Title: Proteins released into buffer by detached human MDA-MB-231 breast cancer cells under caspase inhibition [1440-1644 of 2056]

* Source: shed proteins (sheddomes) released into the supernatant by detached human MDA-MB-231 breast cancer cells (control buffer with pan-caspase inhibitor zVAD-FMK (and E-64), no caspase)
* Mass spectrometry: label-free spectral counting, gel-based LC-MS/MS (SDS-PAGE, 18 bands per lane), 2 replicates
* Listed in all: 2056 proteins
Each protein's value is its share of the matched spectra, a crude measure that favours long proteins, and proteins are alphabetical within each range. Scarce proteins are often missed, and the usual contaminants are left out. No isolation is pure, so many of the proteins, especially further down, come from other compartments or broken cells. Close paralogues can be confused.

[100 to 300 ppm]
{"Gene name": "AACS", "Name": "Acetoacetyl-CoA synthetase", "Known location": "cytoplasm and cytosol"}
{"Gene name": "ACSS2", "Name": "Acetyl-coenzyme A synthetase, cytoplasmic", "Known location": "cytoplasm and cytosol"}
{"Gene name": "ADD1", "Name": "Alpha-adducin", "Known location": "cytoplasm and cytoskeleton"}
{"Gene name": "AKT1", "Name": "RAC-alpha serine/threonine-protein kinase", "Known location": "cytoplasm and nucleus"}
{"Gene name": "AP1S1", "Name": "AP-1 complex subunit sigma-1A", "Known location": "Golgi and cytoplasmic vesicle membrane"}
{"Gene name": "APBB1IP", "Name": "Amyloid beta A4 precursor protein-binding family B member 1-interacting protein", "Known location": "cell membrane and cell projection"}
{"Gene name": "ATG2A", "Name": "Autophagy-related protein 2 homolog A", "Known location": "preautophagosomal structure membrane and lipid droplet"}
{"Gene name": "ATL3", "Name": "Atlastin-3", "Known location": "endoplasmic reticulum"}
{"Gene name": "BANF1", "Name": "Barrier-to-autointegration factor", "Known location": "nucleus and chromosome"}
{"Gene name": "BICD2", "Name": "Protein bicaudal D homolog 2", "Known location": "Golgi and cytoplasm"}
{"Gene name": "BOLA2", "Name": "BolA-like protein 2", "Known location": "cytoplasm and nucleus"}
{"Gene name": "BYSL", "Name": "Bystin", "Known location": "cytoplasm and nucleus"}
{"Gene name": "CC2D1A", "Name": "Coiled-coil and C2 domain-containing protein 1A", "Known location": "cytoplasm and nucleus"}
{"Gene name": "CCDC124", "Name": "Coiled-coil domain-containing protein 124", "Known location": "cytoplasm and cytoskeleton"}
{"Gene name": "CCDC50", "Name": "Coiled-coil domain-containing protein 50", "Known location": "cytoplasm"}
{"Gene name": "CMTR1", "Name": "Cap-specific mRNA (nucleoside-2'-O-)-methyltransferase 1", "Known location": "nucleus"}
{"Gene name": "COPS5", "Name": "COP9 signalosome complex subunit 5", "Known location": "cytoplasm and cytosol"}
{"Gene name": "CPSF2", "Name": "Cleavage and polyadenylation specificity factor subunit 2", "Known location": "nucleus"}
{"Gene name": "CRADD", "Name": "Death domain-containing protein CRADD", "Known location": "cytoplasm and nucleus"}
{"Gene name": "DNAAF5", "Name": "Dynein axonemal assembly factor 5", "Known location": "cytoplasm and dynein axonemal particle"}
{"Gene name": "DNAJC9", "Name": "DnaJ homolog subfamily C member 9", "Known location": "nucleus and cytoplasm"}
{"Gene name": "IFIT1", "Name": "Antiviral innate immune response effector IFIT1", "Known location": "cytoplasm"}
{"Gene name": "KDM1A", "Name": "Lysine-specific histone demethylase 1A", "Known location": "nucleus and chromosome"}
{"Gene name": "KLC4", "Name": "Kinesin light chain 4", "Known location": "cytoplasm and cytoskeleton"}
{"Gene name": "LIMA1", "Name": "LIM domain and actin-binding protein 1", "Known location": "cytoplasm and cell junction"}
{"Gene name": "NFKB2", "Name": "Nuclear factor NF-kappa-B p100 subunit", "Known location": "nucleus and cytoplasm"}
{"Gene name": "NLN", "Name": "Neurolysin, mitochondrial", "Known location": "mitochondrion and cytoplasm"}
{"Gene name": "NUDT1", "Name": "Oxidized purine nucleoside triphosphate hydrolase", "Known location": "cytoplasm and cytosol"}
{"Gene name": "PFDN4", "Name": "Prefoldin subunit 4", "Known location": "nucleus and cytoplasm"}
{"Gene name": "POLE3", "Name": "DNA polymerase epsilon subunit 3", "Known location": "nucleus"}
{"Gene name": "POLR2H", "Name": "DNA-directed RNA polymerases I, II, and III subunit RPABC3", "Known location": "nucleus and nucleolus"}
{"Gene name": "PPP2R1B", "Name": "Serine/threonine-protein phosphatase 2A 65 kDa regulatory subunit A beta isoform", "Known location": ""}
{"Gene name": "PPP6C", "Name": "Serine/threonine-protein phosphatase 6 catalytic subunit", "Known location": "mitochondrion and cytoplasm"}
{"Gene name": "PPWD1", "Name": "Peptidylprolyl isomerase domain and WD repeat-containing protein 1", "Known location": "nucleus"}
{"Gene name": "PRDX4", "Name": "Peroxiredoxin-4", "Known location": "cytoplasm and endoplasmic reticulum"}
{"Gene name": "PRKCD", "Name": "Protein kinase C delta type", "Known location": "cytoplasm and perinuclear region"}
{"Gene name": "RAB11A", "Name": "Ras-related protein Rab-11A", "Known location": "cell membrane and endosome membrane"}
{"Gene name": "RFC2", "Name": "Replication factor C subunit 2", "Known location": "nucleus"}
{"Gene name": "RIPOR1", "Name": "Rho family-interacting cell polarization regulator 1", "Known location": "cytoplasm and Golgi"}
{"Gene name": "RPL36", "Name": "Large ribosomal subunit protein eL36", "Known location": "cytoplasm and cytosol"}
{"Gene name": "RPRD1A", "Name": "Regulation of nuclear pre-mRNA domain-containing protein 1A", "Known location": "nucleus"}
{"Gene name": "RPS28", "Name": "Small ribosomal subunit protein eS28", "Known location": "cytoplasm and cytosol"}
{"Gene name": "SH3KBP1", "Name": "SH3 domain-containing kinase-binding protein 1", "Known location": "cytoplasm and cytoskeleton"}
{"Gene name": "SLC1A5", "Name": "Neutral amino acid transporter B(0)", "Known location": "cell membrane and melanosome"}
{"Gene name": "SMARCAD1", "Name": "SWI/SNF-related matrix-associated actin-dependent regulator of chromatin subfamily A containing DEAD/H box 1", "Known location": "nucleus and chromosome"}
{"Gene name": "SNX24", "Name": "Sorting nexin-24", "Known location": "cytoplasmic vesicle membrane"}
{"Gene name": "TBC1D9B", "Name": "TBC1 domain family member 9B", "Known location": "membrane"}
{"Gene name": "THADA", "Name": "tRNA (32-2'-O)-methyltransferase regulator THADA", "Known location": ""}
{"Gene name": "TK1", "Name": "Thymidine kinase, cytosolic", "Known location": "cytoplasm"}
{"Gene name": "TRIP12", "Name": "E3 ubiquitin-protein ligase TRIP12", "Known location": "nucleus and nucleoplasm"}
{"Gene name": "TSNAX", "Name": "Translin-associated protein X", "Known location": "cytoplasm and perinuclear region"}
{"Gene name": "UBQLN2", "Name": "Ubiquilin-2", "Known location": "cytoplasm and nucleus"}
{"Gene name": "VPS26C", "Name": "Vacuolar protein sorting-associated protein 26C", "Known location": "endosome"}
{"Gene name": "VPS37B", "Name": "Vacuolar protein sorting-associated protein 37B", "Known location": "late endosome membrane"}
{"Gene name": "VTA1", "Name": "Vacuolar protein sorting-associated protein VTA1 homolog", "Known location": "cytoplasm and endosome membrane"}
{"Gene name": "YAP1", "Name": "Transcriptional coactivator YAP1", "Known location": "cytoplasm and nucleus"}
{"Gene name": "ZC3H15", "Name": "Zinc finger CCCH domain-containing protein 15", "Known location": "cytoplasm and nucleus"}

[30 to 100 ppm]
{"Symbol": "ACTR10", "Protein": "Actin-related protein 10", "Known location": "cytoplasm and cytoskeleton"}
{"Symbol": "ACYP1", "Protein": "Acylphosphatase-1", "Known location": ""}
{"Symbol": "APAF1", "Protein": "Apoptotic protease-activating factor 1", "Known location": "cytoplasm"}
{"Symbol": "APLP2", "Protein": "Amyloid beta precursor like protein 2", "Known location": "cell membrane and nucleus"}
{"Symbol": "APPL1", "Protein": "DCC-interacting protein 13-alpha", "Known location": "early endosome membrane and nucleus"}
{"Symbol": "ASAP1", "Protein": "Arf-GAP with SH3 domain, ANK repeat and PH domain-containing protein 1", "Known location": "cytoplasm and membrane"}
{"Symbol": "ATP6V1B2", "Protein": "V-type proton ATPase subunit B, brain isoform", "Known location": "apical cell membrane and melanosome"}
{"Symbol": "ATP6V1D", "Protein": "V-type proton ATPase subunit D", "Known location": "membrane and cytoplasmic vesicle"}
{"Symbol": "BABAM2", "Protein": "BRISC and BRCA1-A complex member 2", "Known location": "cytoplasm and nucleus"}
{"Symbol": "BCLAF1", "Protein": "Bcl-2-associated transcription factor 1", "Known location": "cytoplasm and nucleus"}
{"Symbol": "BOP1", "Protein": "Ribosome biogenesis protein BOP1", "Known location": "nucleus and nucleolus"}
{"Symbol": "BZW2", "Protein": "eIF5-mimic protein 1", "Known location": "cytoplasm"}
{"Symbol": "CALB2", "Protein": "Calretinin", "Known location": "synapse and cell projection"}
{"Symbol": "CALD1", "Protein": "Caldesmon", "Known location": "cytoplasm and cytoskeleton"}
{"Symbol": "CALM1", "Protein": "Calmodulin", "Known location": ""}
{"Symbol": "CBFB", "Protein": "Core-binding factor subunit beta", "Known location": "nucleus"}
{"Symbol": "CCDC6", "Protein": "Coiled-coil domain-containing protein 6", "Known location": "cytoplasm and cytoskeleton"}
{"Symbol": "CCN1", "Protein": "CCN family member 1", "Known location": "secreted"}
{"Symbol": "CEP97", "Protein": "Centrosomal protein of 97 kDa", "Known location": "cytoplasm and cytoskeleton"}
{"Symbol": "CHMP7", "Protein": "Charged multivesicular body protein 7", "Known location": "cytoplasm and nucleus"}
{"Symbol": "CLIC3", "Protein": "Chloride intracellular channel protein 3", "Known location": "nucleus and membrane"}
{"Symbol": "CLNS1A", "Protein": "Methylosome subunit pICln", "Known location": "cytoplasm and cytosol"}
{"Symbol": "CNOT9", "Protein": "CCR4-NOT transcription complex subunit 9", "Known location": "nucleus and cytoplasm"}
{"Symbol": "COG6", "Protein": "Conserved oligomeric Golgi complex subunit 6", "Known location": "Golgi"}
{"Symbol": "COMMD5", "Protein": "COMM domain-containing protein 5", "Known location": "cytoplasm and nucleus"}
{"Symbol": "COPS7A", "Protein": "COP9 signalosome complex subunit 7a", "Known location": "cytoplasm and nucleus"}
{"Symbol": "CROCC", "Protein": "Rootletin", "Known location": "cytoplasm and cytoskeleton"}
{"Symbol": "CRYZL1", "Protein": "Quinone oxidoreductase-like protein 1", "Known location": "early endosome"}
{"Symbol": "CSNK2A2", "Protein": "Casein kinase II subunit alpha'", "Known location": "nucleus and cytoplasm"}
{"Symbol": "CST4", "Protein": "Cystatin-S", "Known location": "secreted"}
{"Symbol": "CTNNAL1", "Protein": "Alpha-catulin", "Known location": "cytoplasm and cytoskeleton"}
{"Symbol": "CTNNBL1", "Protein": "Beta-catenin-like protein 1", "Known location": "nucleus and cytoplasm"}
{"Symbol": "DAZAP1", "Protein": "DAZ-associated protein 1", "Known location": "cytoplasm and nucleus"}
{"Symbol": "DCTPP1", "Protein": "dCTP pyrophosphatase 1", "Known location": "mitochondrion and nucleus"}
{"Symbol": "DNAJA2", "Protein": "DnaJ homolog subfamily A member 2", "Known location": "membrane"}
{"Symbol": "EIF1AD", "Protein": "Probable RNA-binding protein EIF1AD", "Known location": "nucleus"}
{"Symbol": "EIF3J", "Protein": "Eukaryotic translation initiation factor 3 subunit J", "Known location": "cytoplasm"}
{"Symbol": "ELMO2", "Protein": "Engulfment and cell motility protein 2", "Known location": "cytoplasm and cytosol"}
{"Symbol": "EPHA2", "Protein": "Ephrin type-A receptor 2", "Known location": "cell membrane and cell projection"}
{"Symbol": "ERP29", "Protein": "Endoplasmic reticulum resident protein 29", "Known location": "endoplasmic reticulum and melanosome"}
{"Symbol": "EXOC7", "Protein": "Exocyst complex component 7", "Known location": "cytoplasm and cytosol"}
{"Symbol": "EXOSC5", "Protein": "Exosome complex component RRP46", "Known location": "nucleus and nucleolus"}
{"Symbol": "FAM91A1", "Protein": "Protein FAM91A1", "Known location": "Golgi and cytoplasmic vesicle"}
{"Symbol": "FNBP1", "Protein": "Formin-binding protein 1", "Known location": "cytoplasm and cytoskeleton"}
{"Symbol": "GINS1", "Protein": "DNA replication complex GINS protein PSF1", "Known location": "nucleus and chromosome"}
{"Symbol": "GMPPA", "Protein": "Mannose-1-phosphate guanylyltransferase regulatory subunit alpha", "Known location": "cytoplasm"}
{"Symbol": "H2AZ2/H2AZ1", "Protein": "Histone H2A.V", "Known location": "nucleus and chromosome"}
{"Symbol": "HAT1", "Protein": "Histone acetyltransferase type B catalytic subunit", "Known location": "nucleus and mitochondrion"}
{"Symbol": "HDAC6", "Protein": "Protein deacetylase HDAC6", "Known location": "cytoplasm and cytoskeleton"}
{"Symbol": "HEATR6", "Protein": "HEAT repeat-containing protein 6", "Known location": ""}
{"Symbol": "HEXB", "Protein": "Beta-hexosaminidase subunit beta", "Known location": "lysosome and cytoplasmic vesicle"}
{"Symbol": "HLA-A", "Protein": "HLA class I histocompatibility antigen, A alpha chain", "Known location": "cell membrane and endoplasmic reticulum"}
{"Symbol": "HMGA1", "Protein": "High mobility group protein HMG-I/HMG-Y", "Known location": "nucleus and chromosome"}
{"Symbol": "HMGCS1", "Protein": "Hydroxymethylglutaryl-CoA synthase, cytoplasmic", "Known location": "cytoplasm"}
{"Symbol": "HRAS", "Protein": "GTPase HRas", "Known location": "cell membrane and Golgi"}
{"Symbol": "INTS3", "Protein": "Integrator complex subunit 3", "Known location": "nucleus and cytoplasm"}
{"Symbol": "IRF3", "Protein": "Interferon regulatory factor 3", "Known location": "cytoplasm and nucleus"}
{"Symbol": "ITGB4", "Protein": "Integrin beta-4", "Known location": "cell membrane and cell junction"}
{"Symbol": "ITPK1", "Protein": "Inositol-tetrakisphosphate 1-kinase", "Known location": ""}
{"Symbol": "JPT2", "Protein": "Jupiter microtubule associated homolog 2", "Known location": "cytoplasm and nucleus"}
{"Symbol": "KHDRBS1", "Protein": "KH domain-containing, RNA-binding, signal transduction-associated protein 1", "Known location": "nucleus and cytoplasm"}
{"Symbol": "L1CAM", "Protein": "Neural cell adhesion molecule L1", "Known location": "cell membrane and cell projection"}
{"Symbol": "LAMA5", "Protein": "Laminin subunit alpha-5", "Known location": "secreted and extracellular space"}
{"Symbol": "LAMP2", "Protein": "Lysosome-associated membrane glycoprotein 2", "Known location": "lysosome and endosome membrane"}
{"Symbol": "LANCL1", "Protein": "Glutathione S-transferase LANCL1", "Known location": "cytoplasm and cell membrane"}
{"Symbol": "LCMT1", "Protein": "Leucine carboxyl methyltransferase 1", "Known location": ""}
{"Symbol": "LRP5", "Protein": "Low-density lipoprotein receptor-related protein 5", "Known location": "membrane and endoplasmic reticulum"}
{"Symbol": "MAPK3", "Protein": "Mitogen-activated protein kinase 3", "Known location": "cytoplasm and nucleus"}
{"Symbol": "MARCKS", "Protein": "Myristoylated alanine-rich C-kinase substrate", "Known location": "cell membrane and cytoplasm"}
{"Symbol": "METAP1", "Protein": "Methionine aminopeptidase 1", "Known location": "cytoplasm"}
{"Symbol": "MGLL", "Protein": "Monoglyceride lipase", "Known location": "cytoplasm and cytosol"}
{"Symbol": "MORF4L2", "Protein": "Mortality factor 4-like protein 2", "Known location": "nucleus"}
{"Symbol": "MYH14", "Protein": "Myosin-14", "Known location": ""}
{"Symbol": "NCDN", "Protein": "Neurochondrin", "Known location": "cytoplasm and cytosol"}
{"Symbol": "NEDD4", "Protein": "E3 ubiquitin-protein ligase NEDD4", "Known location": "cytoplasm and nucleus"}
{"Symbol": "NFYC", "Protein": "Nuclear transcription factor Y subunit gamma", "Known location": "nucleus"}
{"Symbol": "NMI", "Protein": "N-myc-interactor", "Known location": "cytoplasm and nucleus"}
{"Symbol": "NT5C", "Protein": "5'(3')-deoxyribonucleotidase, cytosolic type", "Known location": "cytoplasm"}
{"Symbol": "NUBP2", "Protein": "Cytosolic Fe-S cluster assembly factor NUBP2", "Known location": "nucleus and cytoplasm"}
{"Symbol": "NUDT15", "Protein": "Nucleotide triphosphate diphosphatase NUDT15", "Known location": ""}
{"Symbol": "NUF2", "Protein": "Kinetochore protein Nuf2", "Known location": "nucleus and chromosome"}
{"Symbol": "NUP155", "Protein": "Nuclear pore complex protein Nup155", "Known location": "nucleus and nuclear pore complex"}
{"Symbol": "OSBPL10", "Protein": "Oxysterol-binding protein-related protein 10", "Known location": "cytoplasm and cytoskeleton"}
{"Symbol": "OVCA2", "Protein": "Esterase OVCA2", "Known location": ""}
{"Symbol": "PACSIN2", "Protein": "Protein kinase C and casein kinase substrate in neurons protein 2", "Known location": "cytoplasm and cytoskeleton"}
{"Symbol": "PAK4", "Protein": "Serine/threonine-protein kinase PAK 4", "Known location": "cytoplasm"}
{"Symbol": "PALLD", "Protein": "Palladin", "Known location": "cytoplasm and cytoskeleton"}
{"Symbol": "PBDC1", "Protein": "Protein PBDC1", "Known location": ""}
{"Symbol": "PDCL3", "Protein": "Phosducin-like protein 3", "Known location": "cytoplasm and perinuclear region"}
{"Symbol": "PDZD11", "Protein": "PDZ domain-containing protein 11", "Known location": "secreted and cytoplasm"}
{"Symbol": "PNPO", "Protein": "Pyridoxine-5'-phosphate oxidase", "Known location": ""}
{"Symbol": "PODXL", "Protein": "Podocalyxin", "Known location": "apical cell membrane and cell projection"}
{"Symbol": "POLR2B", "Protein": "DNA-directed RNA polymerase II subunit RPB2", "Known location": "nucleus"}
{"Symbol": "PPP1R18", "Protein": "Phostensin", "Known location": "cytoplasm and cytoskeleton"}
{"Symbol": "PPP2R5E", "Protein": "Serine/threonine-protein phosphatase 2A 56 kDa regulatory subunit epsilon isoform", "Known location": "cytoplasm"}
{"Symbol": "PPP6R1", "Protein": "Serine/threonine-protein phosphatase 6 regulatory subunit 1", "Known location": "cytoplasm"}
{"Symbol": "PRKACB", "Protein": "cAMP-dependent protein kinase catalytic subunit beta", "Known location": "cytoplasm and cell membrane"}
{"Symbol": "PRKRA", "Protein": "Interferon-inducible double-stranded RNA-dependent protein kinase activator A", "Known location": "cytoplasm and perinuclear region"}
{"Symbol": "PROCR", "Protein": "Endothelial protein C receptor", "Known location": "membrane"}
{"Symbol": "PRPF31", "Protein": "U4/U6 small nuclear ribonucleoprotein Prp31", "Known location": "nucleus and cajal body"}
{"Symbol": "PRXL2B", "Protein": "Prostamide/prostaglandin F synthase", "Known location": "cytoplasm and cytosol"}
{"Symbol": "PSMF1", "Protein": "Proteasome inhibitor PI31 subunit", "Known location": "cytoplasm and endoplasmic reticulum"}
{"Symbol": "PTP4A2/PTP4A1", "Protein": "Protein tyrosine phosphatase type IVA 2", "Known location": "cell membrane and early endosome"}
{"Symbol": "PURA", "Protein": "Transcriptional activator protein Pur-alpha", "Known location": "nucleus"}
{"Symbol": "RAB23", "Protein": "Ras-related protein Rab-23", "Known location": "cell membrane and cytoplasm"}
{"Symbol": "RABGGTA", "Protein": "Geranylgeranyl transferase type-2 subunit alpha", "Known location": ""}
{"Symbol": "RABGGTB", "Protein": "Geranylgeranyl transferase type-2 subunit beta", "Known location": ""}
{"Symbol": "RBM3", "Protein": "RNA-binding protein 3", "Known location": "nucleus and cytoplasm"}
{"Symbol": "RBM39", "Protein": "RNA-binding protein 39", "Known location": "nucleus"}
{"Symbol": "RFC4", "Protein": "Replication factor C subunit 4", "Known location": "nucleus"}
{"Symbol": "RHEB", "Protein": "GTP-binding protein Rheb", "Known location": "endomembrane system and lysosome"}
{"Symbol": "RIMOC1", "Protein": "RAB7A-interacting MON1-CCZ1 complex subunit 1", "Known location": "cytoplasm and cytosol"}
{"Symbol": "RLIG1", "Protein": "RNA ligase 1", "Known location": ""}
{"Symbol": "RPL37A", "Protein": "Large ribosomal subunit protein eL43", "Known location": "cytoplasm"}
{"Symbol": "RPS6KA1", "Protein": "Ribosomal protein S6 kinase alpha-1", "Known location": "nucleus and cytoplasm"}
{"Symbol": "RPTOR", "Protein": "Regulatory-associated protein of mTOR", "Known location": "lysosome and cytoplasm"}
{"Symbol": "RRM2", "Protein": "Ribonucleoside-diphosphate reductase subunit M2", "Known location": "cytoplasm and nucleus"}
{"Symbol": "RSF1", "Protein": "Remodeling and spacing factor 1", "Known location": "nucleus"}
{"Symbol": "RUFY1", "Protein": "RUN and FYVE domain-containing protein 1", "Known location": "early endosome membrane"}
{"Symbol": "SAAL1", "Protein": "Protein SAAL1", "Known location": "nucleus"}
{"Symbol": "SBNO1", "Protein": "Protein strawberry notch homolog 1", "Known location": "nucleus"}
{"Symbol": "SF3B6", "Protein": "Splicing factor 3B subunit 6", "Known location": "nucleus"}
{"Symbol": "SMARCC2", "Protein": "SWI/SNF complex subunit SMARCC2", "Known location": "nucleus"}
{"Symbol": "SNRPB2", "Protein": "U2 small nuclear ribonucleoprotein B''", "Known location": "nucleus"}
{"Symbol": "SNX12", "Protein": "Sorting nexin-12", "Known location": "membrane"}
{"Symbol": "SPC25", "Protein": "Kinetochore protein Spc25", "Known location": "nucleus and chromosome"}
{"Symbol": "SPIN1/SPIN3", "Protein": "Spindlin-1", "Known location": "nucleus and nucleolus"}
{"Symbol": "STAM", "Protein": "Signal transducing adapter molecule 1", "Known location": "cytoplasm and early endosome membrane"}
{"Symbol": "STAMBPL1", "Protein": "AMSH-like protease", "Known location": ""}
{"Symbol": "SYMPK", "Protein": "Symplekin", "Known location": "cytoplasm and cytoskeleton"}
{"Symbol": "TARDBP", "Protein": "TAR DNA-binding protein 43", "Known location": "nucleus and cytoplasm"}
{"Symbol": "TBCB", "Protein": "Tubulin-folding cofactor B", "Known location": "cytoplasm and cytoskeleton"}
{"Symbol": "TP53RK", "Protein": "EKC/KEOPS complex subunit TP53RK", "Known location": "cytoplasm and nucleus"}
{"Symbol": "TPD52", "Protein": "Tumor protein D52", "Known location": ""}
{"Symbol": "TRA2B", "Protein": "Transformer-2 protein homolog beta", "Known location": "nucleus"}
{"Symbol": "TRAPPC4", "Protein": "Trafficking protein particle complex subunit 4", "Known location": "postsynaptic cell membrane and Golgi"}
{"Symbol": "TRMT5", "Protein": "tRNA (guanine(37)-N(1))-methyltransferase", "Known location": "mitochondrion and nucleus"}
{"Symbol": "TTC27", "Protein": "Tetratricopeptide repeat protein 27", "Known location": ""}
{"Symbol": "TTN", "Protein": "Titin", "Known location": "cytoplasm and nucleus"}
{"Symbol": "TUBB4A", "Protein": "Tubulin beta-4A chain", "Known location": "cytoplasm and cytoskeleton"}
{"Symbol": "TXLNA", "Protein": "Alpha-taxilin", "Known location": ""}
{"Symbol": "UBAP2L", "Protein": "Ubiquitin-associated protein 2-like", "Known location": "nucleus and chromosome"}
{"Symbol": "UMPS", "Protein": "Uridine 5'-monophosphate synthase", "Known location": ""}
{"Symbol": "USP39", "Protein": "Ubiquitin carboxyl-terminal hydrolase 39", "Known location": "nucleus"}
{"Symbol": "VAC14", "Protein": "Protein VAC14 homolog", "Known location": "endosome membrane and microsome membrane"}
{"Symbol": "VAPA", "Protein": "Vesicle-associated membrane protein-associated protein A", "Known location": "endoplasmic reticulum and cell membrane"}
{"Symbol": "VPS25", "Protein": "Vacuolar protein-sorting-associated protein 25", "Known location": "cytoplasm and endosome membrane"}
{"Symbol": "VPS28", "Protein": "Vacuolar protein sorting-associated protein 28 homolog", "Known location": "cell membrane and late endosome membrane"}